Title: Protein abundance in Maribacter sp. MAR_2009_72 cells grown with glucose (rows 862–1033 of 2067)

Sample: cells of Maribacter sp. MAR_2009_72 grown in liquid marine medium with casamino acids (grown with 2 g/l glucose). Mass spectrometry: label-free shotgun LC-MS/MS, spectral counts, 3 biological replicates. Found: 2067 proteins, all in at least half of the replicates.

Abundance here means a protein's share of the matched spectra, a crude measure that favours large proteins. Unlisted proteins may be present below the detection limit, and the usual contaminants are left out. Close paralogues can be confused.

{"rank": 862, "id": "WP_144805498.1", "protein_name": "signal peptidase I", "amount (ppm)": 290}
{"rank": 863, "id": "WP_144800774.1", "protein_name": "DUF2490 domain-containing protein", "amount (ppm)": 290}
{"rank": 864, "id": "WP_144802232.1", "protein_name": "PAS domain-containing protein", "amount (ppm)": 290}
{"rank": 865, "id": "WP_144803978.1", "protein_name": "DUF1080 domain-containing protein", "amount (ppm)": 290}
{"rank": 866, "id": "WP_089262082.1", "protein_name": "sensor histidine kinase", "amount (ppm)": 290}
{"rank": 867, "id": "WP_089259282.1", "protein_name": "ribosome recycling factor", "amount (ppm)": 290}
{"rank": 868, "id": "WP_089261086.1", "protein_name": "6-carboxytetrahydropterin synthase", "amount (ppm)": 290}
{"rank": 869, "id": "WP_144805524.1", "protein_name": "VCBS repeat-containing protein", "amount (ppm)": 290}
{"rank": 870, "id": "WP_089260903.1", "protein_name": "50S ribosomal protein L27", "amount (ppm)": 290}
{"rank": 871, "id": "WP_144802679.1", "protein_name": "acetylornithine carbamoyltransferase", "amount (ppm)": 280}
{"rank": 872, "id": "WP_144801636.1", "protein_name": "LUD domain-containing protein", "amount (ppm)": 280}
{"rank": 873, "id": "WP_144803119.1", "protein_name": "patatin-like phospholipase family protein", "amount (ppm)": 280}
{"rank": 874, "id": "WP_089260949.1", "protein_name": "ankyrin repeat domain-containing protein", "amount (ppm)": 280}
{"rank": 875, "id": "WP_089260866.1", "protein_name": "zinc metallopeptidase", "amount (ppm)": 280}
{"rank": 876, "id": "WP_089260510.1", "protein_name": "GTP cyclohydrolase I FolE", "amount (ppm)": 280}
{"rank": 877, "id": "WP_144801332.1", "protein_name": "alkaline phosphatase family protein", "amount (ppm)": 280}
{"rank": 878, "id": "WP_089258536.1", "protein_name": "Fe-S cluster assembly protein SufB", "amount (ppm)": 280}
{"rank": 879, "id": "WP_058104161.1", "protein_name": "VOC family protein", "amount (ppm)": 280}
{"rank": 880, "id": "WP_144805565.1", "protein_name": "Gfo/Idh/MocA family oxidoreductase", "amount (ppm)": 280}
{"rank": 881, "id": "WP_144804074.1", "protein_name": "type IX secretion system membrane protein PorP/SprF", "amount (ppm)": 280}
{"rank": 882, "id": "WP_144800693.1", "protein_name": "hypothetical protein", "amount (ppm)": 280}
{"rank": 883, "id": "WP_144803777.1", "protein_name": "dUTP diphosphatase", "amount (ppm)": 280}
{"rank": 884, "id": "WP_144802795.1", "protein_name": "NAD(P)/FAD-dependent oxidoreductase", "amount (ppm)": 280}
{"rank": 885, "id": "WP_144802670.1", "protein_name": "aspartate aminotransferase family protein", "amount (ppm)": 280}
{"rank": 886, "id": "WP_144801826.1", "protein_name": "TolC family protein", "amount (ppm)": 280}
{"rank": 887, "id": "WP_179213126.1", "protein_name": "cytochrome c", "amount (ppm)": 280}
{"rank": 888, "id": "WP_144805482.1", "protein_name": "DNA replication/repair protein RecF", "amount (ppm)": 280}
{"rank": 889, "id": "WP_144800561.1", "protein_name": "GHKL domain-containing protein", "amount (ppm)": 280}
{"rank": 890, "id": "WP_144805500.1", "protein_name": "4-hydroxy-tetrahydrodipicolinate reductase", "amount (ppm)": 280}
{"rank": 891, "id": "WP_144805016.1", "protein_name": "DUF4861 family protein", "amount (ppm)": 280}
{"rank": 892, "id": "WP_089262976.1", "protein_name": "alanine:cation symporter family protein", "amount (ppm)": 280}
{"rank": 893, "id": "WP_089262813.1", "protein_name": "DUF4295 domain-containing protein", "amount (ppm)": 280}
{"rank": 894, "id": "WP_144801997.1", "protein_name": "sodium-translocating pyrophosphatase", "amount (ppm)": 280}
{"rank": 895, "id": "WP_144803707.1", "protein_name": "iron-containing alcohol dehydrogenase", "amount (ppm)": 280}
{"rank": 896, "id": "WP_144801351.1", "protein_name": "ribonuclease Z", "amount (ppm)": 280}
{"rank": 897, "id": "WP_089260867.1", "protein_name": "alanine dehydrogenase", "amount (ppm)": 280}
{"rank": 898, "id": "WP_144800336.1", "protein_name": "tRNA lysidine(34) synthetase TilS", "amount (ppm)": 280}
{"rank": 899, "id": "WP_144805597.1", "protein_name": "class I mannose-6-phosphate isomerase", "amount (ppm)": 280}
{"rank": 900, "id": "WP_089260174.1", "protein_name": "tRNA (guanine-N1)-methyltransferase", "amount (ppm)": 280}
{"rank": 901, "id": "WP_144801610.1", "protein_name": "RluA family pseudouridine synthase", "amount (ppm)": 280}
{"rank": 902, "id": "WP_144801513.1", "protein_name": "S1/P1 nuclease", "amount (ppm)": 280}
{"rank": 903, "id": "WP_144805520.1", "protein_name": "PQQ-dependent sugar dehydrogenase", "amount (ppm)": 280}
{"rank": 904, "id": "WP_144802666.1", "protein_name": "N-acetyl-gamma-glutamyl-phosphate reductase", "amount (ppm)": 280}
{"rank": 905, "id": "WP_089259585.1", "protein_name": "30S ribosomal protein S20", "amount (ppm)": 280}
{"rank": 906, "id": "WP_089260202.1", "protein_name": "DUF4835 family protein", "amount (ppm)": 280}
{"rank": 907, "id": "WP_144805550.1", "protein_name": "DJ-1/PfpI family protein", "amount (ppm)": 270}
{"rank": 908, "id": "WP_144803204.1", "protein_name": "OmpA family protein", "amount (ppm)": 270}
{"rank": 909, "id": "WP_144804667.1", "protein_name": "peptidoglycan synthetase", "amount (ppm)": 270}
{"rank": 910, "id": "WP_144803023.1", "protein_name": "PAS domain S-box protein", "amount (ppm)": 270}
{"rank": 911, "id": "WP_089261002.1", "protein_name": "hypothetical protein", "amount (ppm)": 270}
{"rank": 912, "id": "WP_144804610.1", "protein_name": "NAD kinase", "amount (ppm)": 270}
{"rank": 913, "id": "WP_144805470.1", "protein_name": "aminoacyl-histidine dipeptidase", "amount (ppm)": 270}
{"rank": 914, "id": "WP_144804459.1", "protein_name": "fucose isomerase", "amount (ppm)": 270}
{"rank": 915, "id": "WP_089259127.1", "protein_name": "Lrp/AsnC ligand binding domain-containing protein", "amount (ppm)": 270}
{"rank": 916, "id": "WP_144801306.1", "protein_name": "glutaminase", "amount (ppm)": 270}
{"rank": 917, "id": "WP_144800452.1", "protein_name": "HD domain-containing protein", "amount (ppm)": 270}
{"rank": 918, "id": "WP_144802444.1", "protein_name": "hydroxymethylglutaryl-CoA reductase, degradative", "amount (ppm)": 270}
{"rank": 919, "id": "WP_144800603.1", "protein_name": "lipocalin family protein", "amount (ppm)": 270}
{"rank": 920, "id": "WP_144803854.1", "protein_name": "cysteine desulfurase", "amount (ppm)": 270}
{"rank": 921, "id": "WP_144800292.1", "protein_name": "SAM-dependent DNA methyltransferase", "amount (ppm)": 270}
{"rank": 922, "id": "WP_144801479.1", "protein_name": "carboxypeptidase-like regulatory domain-containing protein", "amount (ppm)": 270}
{"rank": 923, "id": "WP_186435580.1", "protein_name": "tetratricopeptide repeat protein", "amount (ppm)": 270}
{"rank": 924, "id": "WP_144804885.1", "protein_name": "hypothetical protein", "amount (ppm)": 270}
{"rank": 925, "id": "WP_144805663.1", "protein_name": "2-amino-4-hydroxy-6- hydroxymethyldihydropteridine diphosphokinase", "amount (ppm)": 270}
{"rank": 926, "id": "WP_144800656.1", "protein_name": "YggS family pyridoxal phosphate-dependent enzyme", "amount (ppm)": 270}
{"rank": 927, "id": "WP_089258409.1", "protein_name": "polymer-forming cytoskeletal protein", "amount (ppm)": 270}
{"rank": 928, "id": "WP_144803738.1", "protein_name": "M48 family metalloprotease", "amount (ppm)": 270}
{"rank": 929, "id": "WP_144805261.1", "protein_name": "peptide-methionine (S)-S-oxide reductase MsrA", "amount (ppm)": 270}
{"rank": 930, "id": "WP_144804913.1", "protein_name": "amidohydrolase family protein", "amount (ppm)": 270}
{"rank": 931, "id": "WP_144805028.1", "protein_name": "NUDIX hydrolase", "amount (ppm)": 270}
{"rank": 932, "id": "WP_144803233.1", "protein_name": "hypothetical protein", "amount (ppm)": 270}
{"rank": 933, "id": "WP_144805529.1", "protein_name": "tRNA (adenosine(37)-N6)-threonylcarbamoyltransferase complex transferase subunit TsaD", "amount (ppm)": 270}
{"rank": 934, "id": "WP_144804657.1", "protein_name": "SDR family oxidoreductase", "amount (ppm)": 260}
{"rank": 935, "id": "WP_144803942.1", "protein_name": "1-acyl-sn-glycerol-3-phosphate acyltransferase", "amount (ppm)": 260}
{"rank": 936, "id": "WP_144804876.1", "protein_name": "alanine dehydrogenase", "amount (ppm)": 260}
{"rank": 937, "id": "WP_144805607.1", "protein_name": "DUF2130 domain-containing protein", "amount (ppm)": 260}
{"rank": 938, "id": "WP_089262340.1", "protein_name": "16S rRNA (cytosine(1402)-N(4))-methyltransferaseRsmH", "amount (ppm)": 260}
{"rank": 939, "id": "WP_089258935.1", "protein_name": "magnesium transporter", "amount (ppm)": 260}
{"rank": 940, "id": "WP_144800697.1", "protein_name": "carboxylating nicotinate-nucleotide diphosphorylase", "amount (ppm)": 260}
{"rank": 941, "id": "WP_089261118.1", "protein_name": "50S ribosomal protein L32", "amount (ppm)": 260}
{"rank": 942, "id": "WP_144800211.1", "protein_name": "glycosyltransferase", "amount (ppm)": 250}
{"rank": 943, "id": "WP_144801365.1", "protein_name": "(d)CMP kinase", "amount (ppm)": 250}
{"rank": 944, "id": "WP_144801529.1", "protein_name": "DUF4369 domain-containing protein", "amount (ppm)": 250}
{"rank": 945, "id": "WP_144805199.1", "protein_name": "threonylcarbamoyl-AMP synthase", "amount (ppm)": 250}
{"rank": 946, "id": "WP_089260611.1", "protein_name": "HPF/RaiA family ribosome-associated protein", "amount (ppm)": 250}
{"rank": 947, "id": "WP_089261571.1", "protein_name": "GntR family transcriptional regulator", "amount (ppm)": 250}
{"rank": 948, "id": "WP_144804377.1", "protein_name": "urocanate hydratase", "amount (ppm)": 250}
{"rank": 949, "id": "WP_144800309.1", "protein_name": "protein-tyrosine-phosphatase", "amount (ppm)": 250}
{"rank": 950, "id": "WP_089262902.1", "protein_name": "NAD(P)/FAD-dependent oxidoreductase", "amount (ppm)": 250}
{"rank": 951, "id": "WP_089258915.1", "protein_name": "aspartate kinase", "amount (ppm)": 250}
{"rank": 952, "id": "WP_144803734.1", "protein_name": "DUF4254 domain-containing protein", "amount (ppm)": 250}
{"rank": 953, "id": "WP_089260962.1", "protein_name": "DUF3108 domain-containing protein", "amount (ppm)": 250}
{"rank": 954, "id": "WP_089259343.1", "protein_name": "Holliday junction branch migration protein RuvA", "amount (ppm)": 250}
{"rank": 955, "id": "WP_144804721.1", "protein_name": "FecR family protein", "amount (ppm)": 250}
{"rank": 956, "id": "WP_089259961.1", "protein_name": "DsrE family protein", "amount (ppm)": 250}
{"rank": 957, "id": "WP_144804375.1", "protein_name": "formimidoylglutamase", "amount (ppm)": 250}
{"rank": 958, "id": "WP_144801473.1", "protein_name": "amidase", "amount (ppm)": 250}
{"rank": 959, "id": "WP_089260226.1", "protein_name": "response regulator transcription factor", "amount (ppm)": 250}
{"rank": 960, "id": "WP_144805519.1", "protein_name": "N-acetylmuramic acid 6-phosphate etherase", "amount (ppm)": 250}
{"rank": 961, "id": "WP_144803177.1", "protein_name": "NAD(P)H-dependent glycerol-3-phosphate dehydrogenase", "amount (ppm)": 250}
{"rank": 962, "id": "WP_036152127.1", "protein_name": "30S ribosomal protein S12", "amount (ppm)": 250}
{"rank": 963, "id": "WP_144800208.1", "protein_name": "hypothetical protein", "amount (ppm)": 250}
{"rank": 964, "id": "WP_144803300.1", "protein_name": "PD-(D/E)XK nuclease family protein", "amount (ppm)": 250}
{"rank": 965, "id": "WP_144800533.1", "protein_name": "DUF1080 domain-containing protein", "amount (ppm)": 250}
{"rank": 966, "id": "WP_144800715.1", "protein_name": "carboxyl-terminal protease", "amount (ppm)": 240}
{"rank": 967, "id": "WP_144800458.1", "protein_name": "histidinol-phosphate transaminase", "amount (ppm)": 240}
{"rank": 968, "id": "WP_089262972.1", "protein_name": "acyl-CoA dehydrogenase family protein", "amount (ppm)": 240}
{"rank": 969, "id": "WP_144800741.1", "protein_name": "oxidoreductase", "amount (ppm)": 240}
{"rank": 970, "id": "WP_144802423.1", "protein_name": "hypothetical protein", "amount (ppm)": 240}
{"rank": 971, "id": "WP_144803748.1", "protein_name": "Do family serine endopeptidase", "amount (ppm)": 240}
{"rank": 972, "id": "WP_144803283.1", "protein_name": "phosphoribosylglycinamide formyltransferase", "amount (ppm)": 240}
{"rank": 973, "id": "WP_144805342.1", "protein_name": "heme NO-binding domain-containing protein", "amount (ppm)": 240}
{"rank": 974, "id": "WP_144800240.1", "protein_name": "2-succinyl-5-enolpyruvyl-6-hydroxy-3- cyclohexene-1-carboxylic-acid synthase", "amount (ppm)": 240}
{"rank": 975, "id": "WP_144805310.1", "protein_name": "LPS export ABC transporter ATP-binding protein", "amount (ppm)": 240}
{"rank": 976, "id": "WP_144800461.1", "protein_name": "imidazole glycerol phosphate synthase subunit HisH", "amount (ppm)": 240}
{"rank": 977, "id": "WP_144805679.1", "protein_name": "alpha/beta hydrolase", "amount (ppm)": 240}
{"rank": 978, "id": "WP_144802413.1", "protein_name": "heavy metal translocating P-type ATPase", "amount (ppm)": 240}
{"rank": 979, "id": "WP_144805191.1", "protein_name": "ABC transporter ATP-binding protein", "amount (ppm)": 240}
{"rank": 980, "id": "WP_144802737.1", "protein_name": "VCBS repeat-containing protein", "amount (ppm)": 240}
{"rank": 981, "id": "WP_144801336.1", "protein_name": "3-dehydroquinate synthase", "amount (ppm)": 240}
{"rank": 982, "id": "WP_144804092.1", "protein_name": "bifunctional GNAT family N-acetyltransferase/carbon-nitrogen hydrolase family protein", "amount (ppm)": 240}
{"rank": 983, "id": "WP_144800266.1", "protein_name": "transporter", "amount (ppm)": 240}
{"rank": 984, "id": "WP_144801763.1", "protein_name": "class I SAM-dependent methyltransferase", "amount (ppm)": 240}
{"rank": 985, "id": "WP_144805689.1", "protein_name": "KpsF/GutQ family sugar-phosphate isomerase", "amount (ppm)": 240}
{"rank": 986, "id": "WP_144803017.1", "protein_name": "dethiobiotin synthase", "amount (ppm)": 240}
{"rank": 987, "id": "WP_089262124.1", "protein_name": "glycosyltransferase", "amount (ppm)": 240}
{"rank": 988, "id": "WP_144803781.1", "protein_name": "DUF4292 domain-containing protein", "amount (ppm)": 240}
{"rank": 989, "id": "WP_144804817.1", "protein_name": "glycosyltransferase family 4 protein", "amount (ppm)": 240}
{"rank": 990, "id": "WP_089260135.1", "protein_name": "DUF4252 domain-containing protein", "amount (ppm)": 240}
{"rank": 991, "id": "WP_144804323.1", "protein_name": "prolyl oligopeptidase family serine peptidase", "amount (ppm)": 240}
{"rank": 992, "id": "WP_144801297.1", "protein_name": "NAD(P)H-hydrate dehydratase", "amount (ppm)": 240}
{"rank": 993, "id": "WP_144802074.1", "protein_name": "putative porin", "amount (ppm)": 240}
{"rank": 994, "id": "WP_144800820.1", "protein_name": "SDR family oxidoreductase", "amount (ppm)": 240}
{"rank": 995, "id": "WP_144804385.1", "protein_name": "nitroreductase", "amount (ppm)": 240}
{"rank": 996, "id": "WP_089260471.1", "protein_name": "acyl-ACP--UDP-N-acetylglucosamine O-acyltransferase", "amount (ppm)": 240}
{"rank": 997, "id": "WP_144801775.1", "protein_name": "DUF5103 domain-containing protein", "amount (ppm)": 240}
{"rank": 998, "id": "WP_144805247.1", "protein_name": "galactose mutarotase", "amount (ppm)": 240}
{"rank": 999, "id": "WP_144801234.1", "protein_name": "alpha-L-rhamnosidase", "amount (ppm)": 240}
{"rank": 1000, "id": "WP_144805203.1", "protein_name": "glycosyltransferase family 2 protein", "amount (ppm)": 240}
{"rank": 1001, "id": "WP_089261711.1", "protein_name": "MCE family protein", "amount (ppm)": 240}
{"rank": 1002, "id": "WP_144800615.1", "protein_name": "dicarboxylate/amino acid:cation symporter", "amount (ppm)": 240}
{"rank": 1003, "id": "WP_144802364.1", "protein_name": "TolC family protein", "amount (ppm)": 230}
{"rank": 1004, "id": "WP_144802235.1", "protein_name": "response regulator", "amount (ppm)": 230}
{"rank": 1005, "id": "WP_144803008.1", "protein_name": "beta-ketoacyl synthase", "amount (ppm)": 230}
{"rank": 1006, "id": "WP_144805512.1", "protein_name": "glycoside hydrolase family 3 protein", "amount (ppm)": 230}
{"rank": 1007, "id": "WP_089263277.1", "protein_name": "MotA/TolQ/ExbB proton channel family protein", "amount (ppm)": 230}
{"rank": 1008, "id": "WP_089262448.1", "protein_name": "deoxynucleoside kinase", "amount (ppm)": 230}
{"rank": 1009, "id": "WP_144804568.1", "protein_name": "tRNA (adenosine(37)-N6)-threonylcarbamoyltransferase complex dimerization subunit type 1 TsaB", "amount (ppm)": 230}
{"rank": 1010, "id": "WP_144805618.1", "protein_name": "sensor histidine kinase", "amount (ppm)": 230}
{"rank": 1011, "id": "WP_144801674.1", "protein_name": "response regulator", "amount (ppm)": 230}
{"rank": 1012, "id": "WP_144800457.1", "protein_name": "histidinol dehydrogenase", "amount (ppm)": 230}
{"rank": 1013, "id": "WP_144801078.1", "protein_name": "DUF3570 domain-containing protein", "amount (ppm)": 230}
{"rank": 1014, "id": "WP_144804719.1", "protein_name": "carboxypeptidase-like regulatory domain-containing protein", "amount (ppm)": 230}
{"rank": 1015, "id": "WP_144804966.1", "protein_name": "hypothetical protein", "amount (ppm)": 230}
{"rank": 1016, "id": "WP_089260469.1", "protein_name": "UDP-3-O-(3-hydroxymyristoyl)glucosamine N-acyltransferase", "amount (ppm)": 230}
{"rank": 1017, "id": "WP_144800219.1", "protein_name": "hypothetical protein", "amount (ppm)": 230}
{"rank": 1018, "id": "WP_144801946.1", "protein_name": "HEPN domain-containing protein", "amount (ppm)": 230}
{"rank": 1019, "id": "WP_186435615.1", "protein_name": "3-deoxy-manno-octulosonate cytidylyltransferase", "amount (ppm)": 230}
{"rank": 1020, "id": "WP_144802685.1", "protein_name": "M20 family metallo-hydrolase", "amount (ppm)": 230}
{"rank": 1021, "id": "WP_144800363.1", "protein_name": "M1 family metallopeptidase", "amount (ppm)": 230}
{"rank": 1022, "id": "WP_144805230.1", "protein_name": "sugar phosphate isomerase/epimerase", "amount (ppm)": 230}
{"rank": 1023, "id": "WP_144804942.1", "protein_name": "hypothetical protein", "amount (ppm)": 230}
{"rank": 1024, "id": "WP_144805331.1", "protein_name": "dihydrodipicolinate synthase family protein", "amount (ppm)": 230}
{"rank": 1025, "id": "WP_089261701.1", "protein_name": "N-acetyl-alpha-D-glucosaminyl L-malate synthase BshA", "amount (ppm)": 230}
{"rank": 1026, "id": "WP_089262282.1", "protein_name": "PorT family protein", "amount (ppm)": 230}
{"rank": 1027, "id": "WP_144803918.1", "protein_name": "oxygen-dependent coproporphyrinogen oxidase", "amount (ppm)": 230}
{"rank": 1028, "id": "WP_186435588.1", "protein_name": "DUF11 domain-containing protein", "amount (ppm)": 230}
{"rank": 1029, "id": "WP_144802277.1", "protein_name": "AIPR family protein", "amount (ppm)": 230}
{"rank": 1030, "id": "WP_144800776.1", "protein_name": "sigma-70 family RNA polymerase sigma factor", "amount (ppm)": 230}
{"rank": 1031, "id": "WP_089263101.1", "protein_name": "NUDIX hydrolase", "amount (ppm)": 230}
{"rank": 1032, "id": "WP_144800410.1", "protein_name": "galactokinase", "amount (ppm)": 230}
{"rank": 1033, "id": "WP_144805598.1", "protein_name": "type IX secretion system membrane protein PorP/SprF", "amount (ppm)": 230}